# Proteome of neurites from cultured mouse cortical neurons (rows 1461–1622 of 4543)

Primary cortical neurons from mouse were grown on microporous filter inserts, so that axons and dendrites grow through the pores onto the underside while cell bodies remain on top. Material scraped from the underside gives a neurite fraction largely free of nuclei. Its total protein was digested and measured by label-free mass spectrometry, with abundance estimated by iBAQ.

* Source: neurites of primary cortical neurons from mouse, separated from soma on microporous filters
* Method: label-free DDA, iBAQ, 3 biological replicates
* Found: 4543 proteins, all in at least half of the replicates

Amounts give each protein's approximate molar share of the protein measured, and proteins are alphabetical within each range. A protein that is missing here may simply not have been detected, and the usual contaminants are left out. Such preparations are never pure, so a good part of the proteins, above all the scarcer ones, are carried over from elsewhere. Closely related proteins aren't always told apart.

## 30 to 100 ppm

| Gene | Accession | Known location |
| --- | --- | --- |
| 1500009L16Rik | P0C913 |  |
| Aacs | Q9D2R0 | cytoplasm and cytosol |
| Acbd6 | Q9D061 | cytoplasm and nucleus |
| Acsl6 | Q91WC3 | mitochondrion and peroxisome |
| Adgrl3 | Q80TS3 | cell membrane and postsynaptic cell membrane |
| Adissp | Q9D1K7 | secreted |
| Akr1e2 | Q9DCT1 | cytoplasm |
| Aldh2 | P47738 | mitochondrion |
| Ampd2 | Q9DBT5 |  |
| Ankfy1 | Q810B6 | cytoplasm and endosome membrane |
| Ankmy2 | Q3TPE9 | cell projection and cilium |
| Anp32a | O35381 | nucleus and cytoplasm |
| Anxa3 | O35639 |  |
| Arfip2 | Q8K221 | Golgi |
| Atp2b4 | E9Q828 |  |
| Atp9a | O70228 | early endosome membrane and recycling endosome membrane |
| Bag2 | Q91YN9 |  |
| Bcap31 | Q61335 | endoplasmic reticulum |
| Cadm4 | Q8R464 | membrane |
| Cadps | Q80TJ1 | synapse and cytoplasmic vesicle |
| Camk1 | Q91YS8 | cytoplasm and nucleus |
| Ccny | Q8BGU5 | cell membrane |
| Cetn2 | Q9R1K9 | cytoplasm and cytoskeleton |
| Chmp7 | Q8R1T1 | cytoplasm and nucleus |
| Chp1 | P61022 | nucleus and cytoplasm |
| Clasp1 | Q80TV8 | cytoplasm and cytoskeleton |
| Clcn6 | O35454 | late endosome membrane |
| Comtd1 | Q8BIG7 | membrane |
| Cops7b | Q8BV13 | cytoplasm and nucleus |
| Cpne6 | Q9Z140 | cytoplasm and cell membrane |
| Ctnnbip1 | Q9JJN6 | cytoplasm and nucleus |
| Cuta | Q9CQ89 |  |
| Czib | Q8BHG2 |  |
| Dars1 | Q922B2 | cytoplasm |
| Dcakd | Q8BHC4 |  |
| Dgke | Q9R1C6 | membrane and cytoplasm |
| Dtd1 | Q9DD18 | nucleus and cytoplasm |
| Efnb1 | P52795 | cell membrane and membrane raft |
| Efnb3 | O35393 | membrane |
| Eif1b | Q9CXU9 |  |
| Eif4a2 | P10630 |  |
| Eri3 | Q8C460 |  |
| Etfb | Q9DCW4 | mitochondrion |
| Fbxo41 | Q6NS60 |  |
| Fgf12 | P61329 | nucleus |
| Fkbp8 | O35465 | mitochondrion |
| Gabbr1 | Q9WV18 | cell membrane and postsynaptic cell membrane |
| Gabrb3 | P63080 | postsynaptic cell membrane and cell membrane |
| Ganab | Q8BHN3 | endoplasmic reticulum and Golgi |
| Ggct | Q9D7X8 |  |
| Gid8 | Q9D7M1 | cytoplasm and nucleus |
| Gng12 | Q9DAS9 | cell membrane |
| Golga7 | Q91W53 | Golgi |
| Grk6 | O70293 | membrane |
| Hectd4 | E9Q2E4 |  |
| Hexb | P20060 | lysosome and cytoplasmic vesicle |
| Hmgb1 | P63158 | nucleus and cytoplasm |
| Hspa1a/Hspa1b | Q61696 | cytoplasm and nucleus |
| Iars2 | Q8BIJ6 | mitochondrion |
| Ift22 | Q9DAI2 | cell projection and cilium |
| Itfg1 | Q99KW9 | secreted and membrane |
| Lap3 | Q9CPY7 | cytoplasm |
| Lgi1 | Q9JIA1 | secreted and synapse |
| Lnpk | Q7TQ95 | endoplasmic reticulum |
| Lrfn4 | Q80XU8 | membrane |
| Lrrc40 | Q9CRC8 |  |
| Lrrc57 | Q9D1G5 | membrane |
| Lrrc59 | Q922Q8 | microsome membrane and endoplasmic reticulum |
| Lsm1 | Q8VC85 | cytoplasm and p-body |
| Lsm6 | P62313 | cytoplasm and nucleus |
| Lynx1 | P0DP60 | cell membrane and cell projection |
| Lypla1 | P97823 | cytoplasm and cell membrane |
| Mapk15 | Q80Y86 | cytoplasm and cytoskeleton |
| Mapk8ip3 | Q9ESN9 | cytoplasm and Golgi |
| Marchf5 | Q3KNM2 | mitochondrion and endoplasmic reticulum |
| Mark1 | Q8VHJ5 | cell membrane and cytoplasm |
| Mblac2 | Q8BL86 | endoplasmic reticulum and cell membrane |
| Mecr | Q9DCS3 | mitochondrion |
| Met | P16056 | membrane |
| Mms19 | Q9D071 | nucleus and cytoplasm |
| Mpp2 | Q9WV34 | cell projection and dendrite |
| Mtmr7 | Q9Z2C9 | cytoplasm and endomembrane system |
| Mtss2 | Q6P9S0 | cytoplasm and cell projection |
| Naca | Q60817 | cytoplasm and nucleus |
| Ncam2 | O35136 | cell membrane |
| Nipa1 | Q8BHK1 | cell membrane and early endosome |
| Nlgn3 | Q8BYM5 | cell membrane and synapse |
| Nptx2 | O70340 | secreted |
| Npy | P57774 | secreted and cytoplasmic vesicle |
| Nrbp2 | Q91V36 | cytoplasm |
| Nsg1 | Q62092 | membrane and Golgi |
| Nsg2 | P47759 | membrane and Golgi |
| Nt5c2 | Q3V1L4 | cytoplasm and cytosol |
| Nudt4 | Q8R2U6 | cytoplasm |
| Ogdhl | B2RXT3 |  |
| Osbpl8 | B9EJ86 | endoplasmic reticulum and nucleus |
| Oscp1 | Q8BHW2 | basal cell membrane |
| Pak3 | Q61036 | cytoplasm |
| Pakap | O54931 | apical cell membrane |
| Pals2 | Q9JLB0 | membrane |
| Pccb | Q99MN9 | mitochondrion |
| Pex5l | Q8C437 | cytoplasm and membrane |
| Pip4p1 | Q3TWL2 | late endosome membrane and lysosome |
| Pitpnm1 | O35954 | cytoplasm and Golgi |
| Pls3 | Q99K51 | cytoplasm |
| Pmm2 | Q9Z2M7 | cytoplasm |
| Ppm1a | P49443 | nucleus and cytoplasm |
| Ppm1f | Q8CGA0 |  |
| Ppp2r5a | Q6PD03 | cytoplasm and nucleus |
| Prmt1 | Q9JIF0 | nucleus and nucleoplasm |
| Prps1 | Q9D7G0 |  |
| Pten | O08586 | cytoplasm and nucleus |
| Ptges2 | Q8BWM0 | Golgi and nucleus |
| Rab23 | P35288 | cell membrane and cytoplasm |
| Rab39b | Q8BHC1 | cell membrane and cytoplasmic vesicle membrane |
| Rab8a | P55258 | cell membrane and Golgi |
| Rap1gap | A2ALS5 | Golgi |
| Rdx | P26043 | cell membrane and cytoplasm |
| Reep1 | Q8BGH4 | membrane and mitochondrion |
| Rgma | Q6PCX7 | cell membrane |
| Rnh1 | Q91VI7 | cytoplasm and nucleus |
| Rock2 | P70336 | cytoplasm and cell membrane |
| Rpl19 | P84099 | cytoplasm |
| Rtn4ip1 | Q924D0 | mitochondrion |
| Scarb2 | O35114 | lysosome |
| Scn2a | B1AWN6 | cell membrane |
| Sec31a | Q3UPL0 | cytoplasm and cytoplasmic vesicle |
| Serinc1 | Q9QZI8 | endoplasmic reticulum |
| Sgtb | Q8VD33 |  |
| Sik3 | Q6P4S6 | cytoplasm |
| Sirt2 | Q8VDQ8 | nucleus and cytoplasm |
| Slc30a3 | P97441 | cytoplasmic vesicle and secretory vesicle |
| Slc6a6 | O35316 | cell membrane |
| Smap2 | Q7TN29 | cytoplasm |
| Snx6 | Q6P8X1 | early endosome membrane and cytoplasmic vesicle |
| Strn4 | P58404 | cytoplasm and membrane |
| Surf4 | Q64310 | endoplasmic reticulum and Golgi |
| Svop | Q8BFT9 | cytoplasmic vesicle and secretory vesicle |
| Syt7 | Q9R0N7 | cell membrane and presynaptic cell membrane |
| Tbce | Q8CIV8 | cytoplasm and cytoskeleton |
| Tenm1 | Q9WTS4 | cell membrane and cytoplasm |
| Them4 | Q3UUI3 | cell membrane and cell projection |
| Tigar | Q8BZA9 | cytoplasm and nucleus |
| Timm22 | Q9CQ85 | mitochondrion |
| Tmeff1 | Q6PFE7 | cell membrane |
| Tmem132a | Q922P8 | Golgi and endoplasmic reticulum |
| Trappc2l | Q9JME7 | cytoplasm and perinuclear region |
| Trappc4 | Q9ES56 | postsynaptic cell membrane and Golgi |
| Trio | Q0KL02 | cytoplasm and cell projection |
| Tsr2 | Q8C8T8 |  |
| Ttc9b | Q9D6E4 |  |
| Ube2v2 | Q9D2M8 |  |
| Ubl7 | Q91W67 |  |
| Ubr4 | A2AN08 | cytoplasm and cytoskeleton |
| Vim | P20152 | cytoplasm and cytoskeleton |
| Vmp1 | Q99KU0 | endoplasmic reticulum and cell membrane |
| Vps45 | P97390 | Golgi and endosome membrane |
| Vps4a | Q8VEJ9 | late endosome membrane and midbody |
| Vps53 | Q8CCB4 | Golgi and endosome membrane |
| Wdr13 | Q91V09 | nucleus |
| Wdr54 | Q9R0D8 | vesicle and cytoplasm |
| Yipf5 | Q9EQQ2 | Golgi and cytoplasmic vesicle |